Title: Cavia porcellus RPS14 Uncharacterized protein [H0W4J5]

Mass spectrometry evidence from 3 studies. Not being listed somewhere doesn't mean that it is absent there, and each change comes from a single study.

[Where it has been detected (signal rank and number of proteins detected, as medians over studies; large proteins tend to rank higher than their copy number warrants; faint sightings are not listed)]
  retina  no. 1500 of 6600 (1 study)
  sclera  no. 1900 of 6100 (1 study)
  cochlea  no. 900 of 1300 (1 study)
  choroid  no. 2100 of 6700 (1 study)

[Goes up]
  aortic constriction plus isoproterenol heart failure vs sham control, in left ventricle free wall of guinea pig hearts: 1.4× (n=4)